# SCPL3 (Serine carboxypeptidase-like 3), Arabidopsis thaliana

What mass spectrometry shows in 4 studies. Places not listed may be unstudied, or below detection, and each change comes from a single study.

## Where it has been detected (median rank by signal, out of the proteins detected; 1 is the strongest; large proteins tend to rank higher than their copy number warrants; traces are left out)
leaf; #2200 of 3700 (1 study)
root; #4400 of 7100 (2 studies, 3600 to 5200)

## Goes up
Arabidopsis thaliana Col-0 plants | nitrogen starvation vs control with nitrogen | 2× (n=4)
Arabidopsis thaliana plants | nitrogen starvation vs control with nitrogen, in atg5 knockout | 2.8× (n=4)

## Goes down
Arabidopsis thaliana plants | carbon starvation vs control with carbon, in atg7 knockout | 4.4× (n=4)